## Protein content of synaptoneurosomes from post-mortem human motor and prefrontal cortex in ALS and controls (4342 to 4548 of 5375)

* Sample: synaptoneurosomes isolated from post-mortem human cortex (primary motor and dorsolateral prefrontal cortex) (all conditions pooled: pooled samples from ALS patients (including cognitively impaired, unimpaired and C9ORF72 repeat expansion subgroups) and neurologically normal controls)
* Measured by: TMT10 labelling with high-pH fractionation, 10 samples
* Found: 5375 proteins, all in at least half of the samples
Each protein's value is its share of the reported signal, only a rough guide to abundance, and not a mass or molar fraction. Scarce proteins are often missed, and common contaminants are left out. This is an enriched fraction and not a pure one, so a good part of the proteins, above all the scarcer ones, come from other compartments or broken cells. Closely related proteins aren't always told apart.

| gene | accession | share (ppm) | usual location |
| --- | --- | --- | --- |
| ADPRHL1 | Q8NDY3 | 23 | cytoplasm and myofibril |
| ELP6 | Q0PNE2 | 23 | cytoplasm and nucleus |
| SESN1 | Q9Y6P5 | 23 | nucleus and cytoplasm |
| SLC25A32 | Q9H2D1 | 23 | mitochondrion |
| TM7SF2 | O76062 | 22 | microsome membrane and endoplasmic reticulum |
| NGLY1 | Q96IV0 | 22 | cytoplasm |
| SPCS2 | Q15005 | 22 | endoplasmic reticulum |
| RPA2 | P15927 | 22 | nucleus and pml body |
| TBC1D1 | Q86TI0 | 22 | nucleus |
| PLXNB3 | Q9ULL4 | 22 | cell membrane |
| KCNQ5 | Q9NR82 | 22 | cell membrane |
| COMMD3 | Q9UBI1 | 22 | cytoplasm and nucleus |
| DYNLT3 | P51808 | 22 | nucleus and cytoplasm |
| NTNG1 | Q9Y2I2 | 22 | cell membrane |
| SGCD | Q92629 | 22 | cell membrane and sarcolemma |
| SPOCK1 | Q08629 | 22 | secreted and extracellular space |
| UBE4B | O95155 | 22 | cytoplasm and nucleus |
| ROCK1 | Q13464 | 22 | cytoplasm and cytoskeleton |
| RGS20 | O76081 | 22 | membrane and nucleus |
| CUEDC2 | Q9H467 | 22 | cytoplasm and nucleus |
| GRM8 | O00222 | 22 | cell membrane |
| C1QC | P02747 | 22 | secreted and cell surface |
| LRRTM2 | O43300 | 22 | cell membrane and postsynaptic cell membrane |
| NAA30 | Q147X3 | 22 | cytoplasm and nucleus |
| CLDN10 | P78369 | 22 | cell junction and tight junction |
| SHPK | Q9UHJ6 | 22 | cytoplasm |
| SRSF5 | Q13243 | 22 | nucleus |
| GTPBP1 | O00178 | 22 | cytoplasm |
| KIF3C | O14782 | 22 | cytoplasm and cytoskeleton |
| RNF121/RNF175 | Q9H920 | 22 | endoplasmic reticulum |
| ARL4C | P56559 | 22 | cell projection and filopodium |
| NACA | E9PAV3 | 22 | cytoplasm and nucleus |
| ZFYVE19 | Q96K21 | 22 | cytoplasm and cytoskeleton |
| TMEM121B | Q9BXQ6 | 22 |  |
| GSKIP | Q9P0R6 | 22 | cytoplasm and nucleus |
| SMU1 | Q2TAY7 | 22 | cytoplasm and nucleus |
| F8A1 | P23610 | 22 | cytoplasm and nucleus |
| ATP13A2 | Q9NQ11 | 22 | lysosome and late endosome membrane |
| BRCC3 | P46736 | 22 | nucleus and cytoplasm |
| COA5 | Q86WW8 | 22 |  |
| EHD2 | Q9NZN4 | 22 | cell membrane and membrane |
| UBE2F | Q969M7 | 22 |  |
| IP6K1 | Q92551 | 22 | cytoplasm and nucleus |
| VPS37C | A5D8V6 | 22 | late endosome membrane |
| LRRC75A | Q8NAA5 | 22 |  |
| STEAP2 | Q8NFT2 | 22 | endosome membrane and cell membrane |
| SLC35F6 | Q8N357 | 22 | mitochondrion and lysosome |
| SLC39A7 | Q92504 | 22 | endoplasmic reticulum and Golgi |
| TOR1AIP1 | Q5JTV8 | 22 | nucleus |
| AATK | Q6ZMQ8 | 22 | membrane and cytoplasm |
| CLSTN2 | Q9H4D0 | 22 | postsynaptic cell membrane and endoplasmic reticulum |
| TXNDC12 | O95881 | 21 | endoplasmic reticulum |
| BBS4 | Q96RK4 | 21 | cytoplasm and cytoskeleton |
| CFAP36 | Q96G28 | 21 | nucleus and cytoplasm |
| SH2B1 | Q9NRF2 | 21 | cytoplasm and membrane |
| MICOS10 | Q5TGZ0 | 21 | mitochondrion |
| DERA | Q9Y315 | 21 | cytoplasm and cytoplasmic granule |
| CHCHD2/CHCHD2P9 | Q9Y6H1 | 21 | nucleus and mitochondrion |
| PPIP5K1 | Q6PFW1 | 21 | cytoplasm and cytosol |
| USP35 | Q9P2H5 | 21 | cytoplasm and mitochondrion |
| ARL10 | Q8N8L6 | 21 |  |
| CHGA | P10645 | 21 | secreted and cytoplasmic vesicle |
| PLA2G4C | Q9UP65 | 21 | cell membrane and endoplasmic reticulum |
| DIABLO | Q9NR28 | 21 | mitochondrion and cytoplasm |
| TMBIM1 | Q969X1 | 21 | membrane and lysosome |
| PDGFRB | P09619 | 21 | cell membrane and cytoplasmic vesicle |
| RIPK2 | O43353 | 21 | cytoplasm and cell membrane |
| SCPEP1 | Q9HB40 | 21 | secreted |
| SPON1 | Q9HCB6 | 21 | secreted and extracellular space |
| EIF4ENIF1 | Q9NRA8 | 21 | cytoplasm and p-body |
| AASS | Q9UDR5 | 21 | mitochondrion |
| NT5DC2 | Q9H857 | 21 | cytoplasm |
| GNS | P15586 | 21 | lysosome |
| ZFAND2B | Q8WV99 | 21 | endoplasmic reticulum |
| CPVL | Q9H3G5 | 21 |  |
| IGKV3-20/IGKV3D-20 | P01619 | 21 | secreted and cell membrane |
| NDE1 | Q9NXR1 | 21 | cytoplasm and cytoskeleton |
| P4HA1 | P13674 | 21 | endoplasmic reticulum |
| UBL5 | Q9BZL1 | 21 | cytoplasm and nucleus |
| MRPS6 | P82932 | 21 | mitochondrion |
| FAM13C/FAM13B/FAM13A | Q8NE31 | 21 |  |
| NHLRC2 | Q8NBF2 | 21 | cytoplasm and cytosol |
| BACE1 | P56817 | 21 | cell membrane and Golgi |
| TNFAIP8L3 | Q5GJ75 | 21 | cytoplasm and cell membrane |
| CPSF7 | Q8N684 | 21 | nucleus and cytoplasm |
| WWC1 | Q8IX03 | 20 | cytoplasm and perinuclear region |
| RIMS3 | Q9UJD0 | 20 | synapse |
| TMED9 | Q9BVK6 | 20 | endoplasmic reticulum and Golgi |
| DPAGT1 | Q9H3H5 | 20 | endoplasmic reticulum |
| NEK9 | Q8TD19 | 20 | cytoplasm and nucleus |
| QTRT2 | Q9H974 | 20 | cytoplasm and mitochondrion |
| GLRA3 | O75311 | 20 | postsynaptic cell membrane and perikaryon |
| ARHGEF25 | Q86VW2 | 20 | cell membrane and cytoplasm |
| TTC27 | Q6P3X3 | 20 |  |
| NETO1 | Q8TDF5 | 20 | cell membrane and postsynaptic density membrane |
| PTPN4 | P29074 | 20 | cell membrane and cytoplasm |
| ANKRD13D | Q6ZTN6 | 20 | cell membrane and late endosome |
| ARMC9 | Q7Z3E5 | 20 | cytoplasm and cytoskeleton |
| MRPL58 | Q14197 | 20 | mitochondrion |
| BPNT2 | Q9NX62 | 20 | Golgi |
| KCNB1/KCNB2 | Q14721 | 20 | cell membrane and perikaryon |
| EPB42 | P16452 | 20 | cell membrane and cytoplasm |
| MAP3K7 | O43318 | 20 | cytoplasm and cell membrane |
| SGSM2 | O43147 | 20 | cytoplasm and melanosome |
| H1-5 | P16401 | 20 | nucleus and chromosome |
| CSMD1 | Q96PZ7 | 20 | membrane |
| INPP4B | O15327 | 20 |  |
| MRPL27 | Q9P0M9 | 20 | mitochondrion |
| MAL2 | Q969L2 | 20 | cell membrane and apical cell membrane |
| ASIC1 | P78348 | 20 | cell membrane and postsynaptic cell membrane |
| VTI1A | Q96AJ9 | 20 | cytoplasmic vesicle and Golgi |
| RAB6D/RAB6C | Q53S08 | 20 |  |
| ICA1L | Q8NDH6 | 20 |  |
| PARVA | Q9NVD7 | 20 | cell junction and focal adhesion |
| ACOT8 | O14734 | 20 | peroxisome |
| SOX10 | P56693 | 20 | cytoplasm and nucleus |
| DEPTOR | Q8TB45 | 20 | lysosome |
| TSC22D1 | Q15714 | 20 | cytoplasm and nucleus |
| ISYNA1 | Q9NPH2 | 20 | cytoplasm |
| LEMD2 | Q8NC56 | 20 | nucleus and cytoplasm |
| NRAS | P01111 | 20 | cell membrane and Golgi |
| NSG2 | Q9Y328 | 20 | membrane and Golgi |
| SMYD3 | Q9H7B4 | 20 | cytoplasm and nucleus |
| POLG | P54098 | 19 | mitochondrion |
| STAC2 | Q6ZMT1 | 19 | cytoplasm and cytosol |
| ENY2 | Q9NPA8 | 19 | nucleus and nucleoplasm |
| SLC35F1 | Q5T1Q4 | 19 | cytoplasmic vesicle and secretory vesicle |
| SLC7A10 | Q9NS82 | 19 | cell membrane |
| ST8SIA3 | O43173 | 19 | Golgi |
| DNAL1 | Q4LDG9 | 19 | cytoplasm and cytoskeleton |
| CYP4F11/CYP4F3/CYP4F2/… | Q9HBI6 | 19 | endoplasmic reticulum and microsome membrane |
| LARP6 | Q9BRS8 | 19 | cytoplasm and nucleus |
| CYBRD1 | Q53TN4 | 19 | cell membrane and apical cell membrane |
| BAX | Q07812 | 19 | mitochondrion and cytoplasm |
| CABLES1 | Q8TDN4 | 19 | nucleus and cytoplasm |
| PRKN | O60260 | 19 | cytoplasm and cytosol |
| FAM221A | A4D161 | 19 |  |
| MT-CO3 | P00414 | 19 | mitochondrion |
| MAPK11 | Q15759 | 19 | cytoplasm and nucleus |
| NMD3 | Q96D46 | 19 | cytoplasm and nucleus |
| GPNMB | Q14956 | 19 | cell membrane and melanosome membrane |
| ANO3 | Q9BYT9 | 19 | cell membrane |
| CACHD1 | Q5VU97 | 19 | membrane |
| MRPL55 | Q7Z7F7 | 19 | mitochondrion |
| TMOD3 | Q9NYL9 | 19 | cytoplasm and cytoskeleton |
| SEC63 | Q9UGP8 | 19 | endoplasmic reticulum |
| NUBP2 | Q9Y5Y2 | 19 | nucleus and cytoplasm |
| PIP5KL1 | Q5T9C9 | 19 | cytoplasm and membrane |
| TMED1 | Q13445 | 19 | cell membrane and endoplasmic reticulum |
| USP12 | O75317 | 19 | nucleus and cytoplasm |
| CNBP | P62633 | 19 | nucleus and cytoplasm |
| MRPL23 | Q16540 | 19 | mitochondrion |
| IKBKB | O14920 | 19 | cytoplasm and nucleus |
| NCKAP1L | P55160 | 19 | cell membrane and cytoplasm |
| FCSK | Q8N0W3 | 19 |  |
| TMEM181 | Q9P2C4 | 19 | membrane |
| MAP2K7 | O14733 | 19 | nucleus and cytoplasm |
| SPECC1L | Q69YQ0 | 19 | cytoplasm and cytoskeleton |
| TMEM97 | Q5BJF2 | 19 | rough endoplasmic reticulum membrane and nucleus |
| OSBPL9 | Q96SU4 | 18 | late endosome membrane and Golgi |
| COPG2 | Q9UBF2 | 18 | cytoplasm and cytosol |
| LIN7B | Q9HAP6 | 18 | cell membrane and basolateral cell membrane |
| SHFL | Q9NUL5 | 18 | cytoplasm and nucleus |
| ROBO1 | Q9Y6N7 | 18 | cell membrane and cell projection |
| PAG1 | Q9NWQ8 | 18 | cell membrane |
| AKAP7 | O43687 | 18 | lateral cell membrane and apical cell membrane |
| CAMK1G | Q96NX5 | 18 | cytoplasm and Golgi |
| SCO2 | O43819 | 18 | mitochondrion |
| MSRA | Q9UJ68 | 18 | mitochondrion and cytoplasm |
| MIB1 | Q86YT6 | 18 | cytoplasm and cytoskeleton |
| SSR3 | Q9UNL2 | 18 | endoplasmic reticulum |
| TCEAL3 | Q969E4 | 18 | nucleus |
| MTURN | Q8N3F0 | 18 | cytoplasm |
| YIPF5 | Q969M3 | 18 | endoplasmic reticulum and Golgi |
| AGTPBP1 | Q9UPW5 | 18 | cytoplasm and cytosol |
| TUBGCP4 | Q9UGJ1 | 18 | cytoplasm and cytoskeleton |
| TCERG1 | O14776 | 18 | nucleus |
| RPA3 | P35244 | 18 | nucleus |
| UROD | P06132 | 18 | cytoplasm and cytosol |
| MOB3B/MOB3C | Q86TA1 | 18 |  |
| LRRC14 | Q15048 | 18 | cytoplasm |
| MCAT | Q8IVS2 | 18 | mitochondrion |
| FAM120C | Q9NX05 | 18 |  |
| BNIP3 | Q12983 | 18 | mitochondrion |
| MTO1 | Q9Y2Z2 | 18 | mitochondrion |
| SDC3 | O75056 | 18 | cell membrane |
| ABHD17B | Q5VST6 | 18 | cell membrane and recycling endosome membrane |
| PET100 | P0DJ07 | 18 | membrane and mitochondrion |
| CEP152 | O94986 | 18 | cytoplasm and cytoskeleton |
| MRPL15 | Q9P015 | 18 | mitochondrion |
| CTNNA1 | P35221 | 18 | cytoplasm and cytoskeleton |
| REXO2 | Q9Y3B8 | 18 | mitochondrion and cytoplasm |
| GEMIN5 | Q8TEQ6 | 18 | nucleus and nucleoplasm |
| FBXO3 | Q9UK99 | 18 | nucleus |
| MTCL2 | O94964 | 18 | cytoplasm and cytoskeleton |
| PTDSS1 | P48651 | 18 | endoplasmic reticulum |
| BRAP | Q7Z569 | 18 | cytoplasm |
| ALG11 | Q2TAA5 | 18 | endoplasmic reticulum |
| PPM1J | Q5JR12 | 18 |  |
| PRKAB1 | Q9Y478 | 18 |  |
| DYNLT1 | P63172 | 18 | Golgi and cytoplasm |
| SEPSECS | Q9HD40 | 18 | cytoplasm |
| WDR5 | P61964 | 18 | nucleus |
| FXN | Q16595 | 18 | mitochondrion and cytoplasm |
| PPP1R3E | Q9H7J1 | 18 |  |
| MEMO1 | Q9Y316 | 18 |  |
| RASSF2 | P50749 | 18 | nucleus and cytoplasm |